**Sirpb1c (Signal-regulatory protein beta 1C), Mus musculus**

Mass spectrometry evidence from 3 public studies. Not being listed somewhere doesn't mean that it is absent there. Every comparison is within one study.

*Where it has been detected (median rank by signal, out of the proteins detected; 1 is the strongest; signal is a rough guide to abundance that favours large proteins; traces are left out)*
prefrontal cortex	no. 2900 of 5100 (1 study)

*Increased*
adenine-induced chronic kidney disease vs control diet, both vehicle-treated — tibial bone marrow of adult male C57BL/6JCrl mice — quantified only in CKD vehicle (n=5)
LPS (10 ng/ml, 24 h) vs untreated — bone marrow-derived macrophages differentiated in vitro with M-CSF from C57BL/6J mice — 2.2x (n=4)

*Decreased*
LPS plus dexamethasone vs LPS alone (24 h) — bone marrow-derived macrophages differentiated in vitro with M-CSF from C57BL/6J mice — 3.5x (n=4)